## Rattus norvegicus Dpp4 – Dipeptidyl peptidase 4

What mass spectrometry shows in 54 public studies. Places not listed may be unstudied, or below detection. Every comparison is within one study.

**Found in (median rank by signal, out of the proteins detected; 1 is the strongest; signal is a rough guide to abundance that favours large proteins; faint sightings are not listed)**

- urine [no. 44 of 1900 (1 study)]
- glomerulus [no. 83 of 6200 (1 study)]
- kidney tubules [no. 170 of 5900 (1 study)]
- kidney [no. 180 of 4000 (6 studies, 100 to 360)]
- intestinal fluid [no. 74 of 480 (1 study)]
- lung [no. 270 of 5100 (3 studies, 250 to 380)]
- biotube graft [no. 170 of 1600 (1 study)]
- tendon [no. 120 of 220 (1 study)]
- trigeminal ganglion [no. 640 of 4800 (1 study)]
- liver [no. 580 of 3300 (13 studies, middle half 500 to 840)]
- cochlea [no. 600 of 2000 (1 study)]
- liver microtissues [no. 420 of 880 (1 study)]
- primary hepatocytes [no. 730 of 2200 (1 study)]
- heart left ventricle [no. 940 of 3300 (4 studies, 480 to 1400)]
- spleen [no. 850 of 2600 (1 study)]
- right ventricle [no. 1200 of 5300 (1 study)]
- right atrium [no. 1400 of 5700 (1 study)]
- left ventricle [no. 1400 of 5400 (1 study)]
- heart [no. 1200 of 4000 (9 studies, middle half 1100 to 1300)]
- heart primordium [no. 1600 of 7200 (1 study)]
- left atrium [no. 1400 of 5600 (1 study)]
- colon [no. 1100 of 1800 (1 study)]
- neurointermediate lobe of pituitary [no. 2300 of 7800 (1 study)]
- submandibular gland [no. 2000 of 4700 (1 study)]
- cardiomyocyte-neuron co-culture [no. 1500 of 2500 (1 study)]
- thymus [no. 2100 of 3800 (1 study)]
- prostate [no. 2300 of 3900 (1 study)]
- spinal cord [no. 3600 of 6200 (3 studies, 2000 to 4100)]

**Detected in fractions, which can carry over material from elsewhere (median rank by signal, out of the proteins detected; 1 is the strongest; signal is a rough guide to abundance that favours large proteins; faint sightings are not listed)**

- urine, extracellular vesicles [no. 30 of 410 (1 study)]
- NCI-H358 cells in decellularized lung scaffold, extracellular matrix extract (Homo sapiens with Rattus norvegicus) [no. 140 of 3000 (1 study)]
- kidney, mitochondria [no. 100 of 810 (1 study)]
- precision-cut lung slices, culture medium [no. 54 of 220 (1 study)]
- spleen, extracellular matrix extract [no. 140 of 480 (1 study)]
- right ventricle, mitochondria [no. 480 of 2500 (1 study)]
- liver, microsomes [no. 880 of 5400 (1 study)]

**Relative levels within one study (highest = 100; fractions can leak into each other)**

- kidney 100, lung 32, liver 18, spleen 6, down to heart 3
- kidney 100, lung 32, testis 10, skeletal muscle 2
- microvascular fragment spheroids 100, angiotumoroids 22

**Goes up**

- angiotumoroid (tumor cells plus microvascular fragments) vs tumor cell spheroid [angiotumoroids of primary rat breast tumor cells co-cultured with adipose-derived microvascular fragments in low-attachment culture vs spheroids of primary rat breast tumor cells grown in low-attachment culture]: quantified only in Angiotumoroid (n=4)

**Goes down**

- angiotumoroid (tumor cells plus microvascular fragments) vs microvascular fragment spheroid [angiotumoroids of primary rat breast tumor cells co-cultured with adipose-derived microvascular fragments in low-attachment culture vs spheroids of rat adipose-derived microvascular fragments grown in low-attachment culture]: 4.2-fold (n=4)
- TNBS-induced ulcerative colitis vs untreated control [colon tissue of rats]: 1.9-fold (n=3)

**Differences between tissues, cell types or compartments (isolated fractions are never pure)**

- brain vs liver [Rattus norvegicus]: quantified only in liver (n=3)
- defect callus with scaffold vs contralateral bone, non-diabetic rats, 21 days [femoral bone tissue of rats]: 1.6-fold lower (n=4)
- defect callus with scaffold vs contralateral bone, diabetic rats, 21 days [femoral bone tissue of rats]: 2.1-fold lower (n=4)
- kidney vs lung [Rattus norvegicus]: 3.5-fold higher (n=8, technical repeats)
- kidney vs liver [Rattus norvegicus]: 3.2-fold higher (n=3)
- liver vs brain [Rattus norvegicus]: quantified only in liver (n=8, technical repeats)
- lung vs kidney [Rattus norvegicus]: 3.3-fold lower (n=4)
- leg muscle vs kidney [Rattus norvegicus]: 46-fold lower (n=4)
- testis vs liver, both fresh frozen [Rattus norvegicus]: 23-fold lower (n=4)
- testis vs kidney [Rattus norvegicus]: 9.5-fold lower (n=4)